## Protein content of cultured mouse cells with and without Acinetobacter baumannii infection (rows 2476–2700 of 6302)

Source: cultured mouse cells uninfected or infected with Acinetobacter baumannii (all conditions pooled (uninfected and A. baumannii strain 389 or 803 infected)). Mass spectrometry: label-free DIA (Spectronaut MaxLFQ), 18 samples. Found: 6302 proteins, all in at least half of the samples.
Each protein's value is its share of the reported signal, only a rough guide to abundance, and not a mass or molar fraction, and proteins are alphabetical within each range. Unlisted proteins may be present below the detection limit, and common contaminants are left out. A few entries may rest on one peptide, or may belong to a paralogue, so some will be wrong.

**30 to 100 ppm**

| gene | name |
| --- | --- |
| Aatf | Protein AATF |
| Abraxas2 | BRISC complex subunit Abraxas 2 |
| Acsf2 | Medium-chain acyl-CoA ligase ACSF2, mitochondrial |
| Actr10 | Actin-related protein 10 |
| Adar | Double-stranded RNA-specific adenosine deaminase |
| Aldh3b1 | Aldehyde dehydrogenase family 3 member B1 |
| Alkbh3 | Alpha-ketoglutarate-dependent dioxygenase alkB homolog 3 |
| Arf5 | ADP-ribosylation factor 5 |
| Arfgef1 | Brefeldin A-inhibited guanine nucleotide-exchange protein 1 |
| Arfip1 | Arfaptin-1 |
| Arhgap4 | Rho GTPase activating protein 4 |
| Armc6 | Armadillo repeat-containing protein 6 |
| Atp7a | Copper-transporting ATPase 1 |
| Baz1a | Bromodomain adjacent to zinc finger domain protein 1A |
| Bcl7b | B-cell CLL/lymphoma 7 protein family member B |
| Brd1 | Bromodomain-containing protein 1 |
| C1qc | Complement C1q subcomponent subunit C |
| Card9 | Caspase recruitment domain-containing protein 9 |
| Casp9 | Caspase-9 |
| Cc2d1b | Coiled-coil and C2 domain-containing protein 1B |
| Ccdc124 | Coiled-coil domain-containing protein 124 |
| Cdca8 | Borealin |
| Cds2 | Phosphatidate cytidylyltransferase 2 |
| Celf1 | CUGBP Elav-like family member 1 |
| Cep170 | Centrosomal protein of 170 kDa |
| Cers5 | Ceramide synthase 5 |
| Cfdp1 | Craniofacial development protein 1 |
| Clasp1 | CLIP-associating protein 1 |
| Clpx | ATP-dependent clpX-like chaperone, mitochondrial |
| Cmpk2 | UMP-CMP kinase 2, mitochondrial |
| Cnn2 | Calponin-2 |
| Cnpy3 | Protein canopy homolog 3 |
| Cpne3 | Copine-3 |
| Cpsf2 | Cleavage and polyadenylation specificity factor subunit 2 |
| Crebbp | Histone lysine acetyltransferase CREBBP |
| Cryl1 | Lambda-crystallin homolog |
| Cst3 | Cystatin-C |
| Cstf1 | Cleavage stimulation factor subunit 1 |
| Ctps2 | CTP synthase 2 |
| Cul4a | Cullin-4A |
| Cwc27 | Spliceosome-associated protein CWC27 homolog |
| Cyba | Cytochrome b-245 light chain |
| Cyp20a1 | Cytochrome P450 20A1 |
| Cyth1 | Cytohesin 1 |
| Dbt | Lipoamide acyltransferase component of branched-chain alpha-keto acid dehydrogenase complex, mitochondrial |
| Dck | Deoxycytidine kinase |
| Dctn4 | Dynactin subunit 4 |
| Dcun1d1 | DCN1-like protein 1 |
| Ddhd2 | Triacylglycerol hydrolase DDHD2 |
| Dglucy | D-glutamate cyclase, mitochondrial |
| Dhrs1 | Dehydrogenase/reductase SDR family member 1 |
| Dhrs7b | Dehydrogenase/reductase SDR family member 7B |
| Dhx16 | RNA helicase |
| Dhx38 | RNA helicase |
| Dpf2 | Zinc finger protein ubi-d4 |
| Dph5 | Diphthine methyl ester synthase |
| Eed | Embryonic ectoderm development |
| Emc8 | ER membrane protein complex subunit 8 |
| Eppk1 | Epiplakin |
| Erbin | Erbin |
| Erlin1 | Erlin-1 |
| Ero1b | ERO1-like protein beta |
| Etv6 | Transcription factor ETV6 |
| Fads2 | Acyl-CoA 6-desaturase |
| Faf1 | FAS-associated factor 1 |
| Gabpa | GA-binding protein alpha chain |
| Gamt | Guanidinoacetate N-methyltransferase |
| Gatad2b | Transcriptional repressor p66-beta |
| Gatd3 | Glutamine amidotransferase-like class 1 domain-containing protein 3, mitochondrial |
| Gins4 | DNA replication complex GINS protein SLD5 |
| Git2 | GIT ArfGAP 2 |
| Gnas | Guanine nucleotide-binding protein G(s) subunit alpha isoforms XLas |
| Gnpnat1 | Glucosamine 6-phosphate N-acetyltransferase |
| Gosr1 | Golgi SNAP receptor complex member 1 |
| Gpr84 | G-protein coupled receptor 84 |
| Gpsm3 | G-protein-signaling modulator 3 |
| Gpx4 | Phospholipid hydroperoxide glutathione peroxidase GPX4 |
| Gstt3 | Glutathione S-transferase theta-3 |
| Gys1 | Glycogen [starch] synthase, muscle |
| Hacd3 | Very-long-chain (3R)-3-hydroxyacyl-CoA dehydratase 3 |
| Hal | Histidine ammonia-lyase |
| Hax1 | HCLS1-associated protein X-1 |
| Hccs | Holocytochrome c-type synthase |
| Hpgds | Hematopoietic prostaglandin D synthase |
| Hs1bp3 | HCLS1-binding protein 3 |
| Hsd17b7 | 3-keto-steroid reductase/17-beta-hydroxysteroid dehydrogenase 7 |
| Hspa1l | Heat shock 70 kDa protein 1-like |
| Inpp1 | Inositol polyphosphate 1-phosphatase |
| Ipo11 | Importin-11 |
| Ivd | Isovaleryl-CoA dehydrogenase, mitochondrial |
| Jmjd1c | Probable JmjC domain-containing histone demethylation protein 2C |
| Kif11 | Kinesin-like protein KIF11 |
| Kif15 | Kinesin-like protein KIF15 |
| Kifc1 | Kinesin-like protein KIFC1 |
| Kpna1 | Importin subunit alpha-5 |
| Lancl2 | LanC-like protein 2 |
| Lsm12 | Protein LSM12 |
| Map2k3 | Dual specificity mitogen-activated protein kinase kinase 3 |
| Map3k20 | Mitogen-activated protein kinase kinase kinase 20 |
| Mecr | Enoyl-[acyl-carrier-protein] reductase, mitochondrial |
| Mettl13 | eEF1A lysine and N-terminal methyltransferase |
| Mfge8 | Lactadherin |
| Mical1 | [F-actin]-monooxygenase MICAL1 |
| Mindy1 | Ubiquitin carboxyl-terminal hydrolase MINDY-1 |
| Mindy3 | Ubiquitin carboxyl-terminal hydrolase MINDY-3 |
| Mlkl | Mixed lineage kinase domain-like protein |
| Mob4 | MOB-like protein phocein |
| Mocs1 | Molybdenum cofactor biosynthesis protein 1 |
| Mpdu1 | Mannose-P-dolichol utilization defect 1 |
| Mpst | 3-mercaptopyruvate sulfurtransferase |
| Mrfap1 | MORF4 family-associated protein 1 |
| Mrpl24 | Large ribosomal subunit protein uL24m |
| Mrpl45 | Large ribosomal subunit protein mL45 |
| Mrpl50 | Large ribosomal subunit protein mL50 |
| Mrpl55 | Large ribosomal subunit protein mL55 |
| Mrpl58 | Large ribosomal subunit protein mL62 |
| Mrps25 | Small ribosomal subunit protein mS25 |
| Mrps28 | Small ribosomal subunit protein bS1m |
| Mrrf | Ribosome-recycling factor, mitochondrial |
| Myd88 | Myeloid differentiation primary response protein MyD88 |
| Myo5a | Unconventional myosin-Va |
| Ncbp1 | Nuclear cap-binding protein subunit 1 |
| Ndufa6 | NADH dehydrogenase [ubiquinone] 1 alpha subcomplex subunit 6 |
| Nek6 | Serine/threonine-protein kinase Nek6 |
| Nek7 | Serine/threonine-protein kinase Nek7 |
| Nfkbid | NF-kappa-B inhibitor delta |
| Nop16 | Nucleolar protein 16 |
| Nrm | Nurim |
| Nsmce4a | Non-structural maintenance of chromosomes element 4 |
| Nub1 | NEDD8 ultimate buster 1 |
| Nudcd3 | NudC domain-containing protein 3 |
| Nup214 | Nuclear pore complex protein Nup214 |
| Nup58 | Nucleoporin p58/p45 |
| Nup88 | Nuclear pore complex protein Nup88 |
| Osbpl2 | Oxysterol-binding protein-related protein 2 |
| P10404 | MLV-related proviral Env polyprotein |
| Paox | Peroxisomal N(1)-acetyl-spermine/spermidine oxidase |
| Papola | Poly(A) polymerase alpha |
| Pcid2 | PCI domain-containing protein 2 |
| Pde6d | Retinal rod rhodopsin-sensitive cGMP 3',5'-cyclic phosphodiesterase subunit delta |
| Pgam5 | Serine/threonine-protein phosphatase PGAM5, mitochondrial |
| Pik3r1 | Phosphatidylinositol 3-kinase regulatory subunit alpha |
| Pnn | Pinin |
| Pola1 | DNA polymerase alpha catalytic subunit |
| Polr1c | DNA-directed RNA polymerases I and III subunit RPAC1 |
| Ppcs | Phosphopantothenate--cysteine ligase |
| Ppp1r11 | E3 ubiquitin-protein ligase PPP1R11 |
| Ppp5c | Serine/threonine-protein phosphatase 5 |
| Prkaca | cAMP-dependent protein kinase catalytic subunit alpha |
| Prps2 | Ribose-phosphate pyrophosphokinase 2 |
| Pter | N-acetyltaurine hydrolase |
| Ptges2 | Prostaglandin E synthase 2 |
| Pvr | Poliovirus receptor |
| Rab11fip1 | RAB11 family interacting protein 1 (class I) |
| Rab12 | Ras-related protein Rab-12 |
| Rab35 | Ras-related protein Rab-35 |
| Rab4b | Ras-related protein Rab-4B |
| Rab5b | Ras-related protein Rab-5B |
| Rabggta | Geranylgeranyl transferase type-2 subunit alpha |
| Rad50 | DNA repair protein RAD50 |
| Ranbp3 | Ran-binding protein 3 |
| Rbm12 | RNA-binding protein 12 |
| Rbm17 | Splicing factor 45 |
| Rbm6 | RNA binding motif protein 6 |
| Rela | Transcription factor p65 |
| Rida | 2-iminobutanoate/2-iminopropanoate deaminase |
| Rigi | Antiviral innate immune response receptor RIG-I |
| Rps6ka1 | non-specific serine/threonine protein kinase |
| Sbds | Ribosome maturation protein SBDS |
| Sco2 | Protein SCO2 homolog, mitochondrial |
| Scrib | Protein scribble homolog |
| Sdc4 | Syndecan-4 |
| Sipa1 | Signal-induced proliferation associated gene 1 |
| Skic2 | Superkiller complex protein 2 |
| Slc12a7 | Solute carrier family 12 member 7 |
| Slc12a9 | Solute carrier family 12 member 9 |
| Slfn2 | Schlafen family member 2 |
| Slfn9 | Schlafen family member 9 |
| Smarca2 | SWI/SNF-related matrix-associated actin-dependent regulator of chromatin subfamily A member 2 |
| Snrpc | U1 small nuclear ribonucleoprotein C |
| Sp100 | Nuclear antigen Sp100 |
| Src | Proto-oncogene tyrosine-protein kinase Src |
| Stat2 | Signal transducer and activator of transcription |
| Stau1 | Staufen double-stranded RNA binding protein 1 |
| Strn3 | Striatin, calmodulin binding protein 3 |
| Stxbp3 | Syntaxin-binding protein 3 |
| Surf1 | Surfeit locus protein 1 |
| Syap1 | Synapse-associated protein 1 |
| Syne3 | Nesprin-3 |
| Syngr2 | Synaptogyrin-2 |
| Tacc1 | Transforming acidic coiled-coil-containing protein 1 |
| Tax1bp3 | Tax1-binding protein 3 |
| Tbcel | Tubulin-specific chaperone cofactor E-like protein |
| Tex10 | Testis-expressed protein 10 |
| Thoc3 | THO complex subunit 3 |
| Thoc5 | THO complex subunit 5 homolog |
| Thumpd3 | tRNA (guanine(6)-N(2))-methyltransferase THUMP3 |
| Thyn1 | Thymocyte nuclear protein 1 |
| Tlr9 | Toll-like receptor 9 |
| Tmed7 | Transmembrane p24 trafficking protein 7 |
| Tor1aip2 | Torsin-1A-interacting protein 2, isoform IFRG15 |
| Traf6 | TNF receptor-associated factor 6 |
| Triobp | TRIO and F-actin-binding protein |
| Trmt5 | tRNA (guanine(37)-N(1))-methyltransferase |
| Tsg101 | Tumor susceptibility gene 101 protein |
| Ttk | Dual specificity protein kinase TTK |
| Tyms | Thymidylate synthase |
| Uba5 | Ubiquitin-like modifier-activating enzyme 5 |
| Ube2z | Ubiquitin-conjugating enzyme E2 Z |
| Uckl1 | Uridine-cytidine kinase-like 1 |
| Utp14a | U3 small nucleolar RNA-associated protein 14 homolog A |
| Utp18 | U3 small nucleolar RNA-associated protein 18 homolog |
| Utp4 | U3 small nucleolar RNA-associated protein 4 homolog |
| Vamp8 | Vesicle-associated membrane protein 8 |
| Vcpip1 | Deubiquitinating protein VCPIP1 |
| Vps26c | Vacuolar protein sorting-associated protein 26C |
| Vps39 | Vam6/Vps39-like protein |
| Wdr11 | WD repeat-containing protein 11 |
| Wdr6 | tRNA (34-2'-O)-methyltransferase regulator WDR6 |
| Wdr91 | WD repeat-containing protein 91 |
| Xrcc5 | X-ray repair cross-complementing protein 5 |
| Xrcc6 | X-ray repair cross-complementing protein 6 |
| Zfp638 | Zinc finger protein 638 |
| Znfx1 | NFX1-type zinc finger-containing protein 1 |
| Znrd2 | Protein ZNRD2 |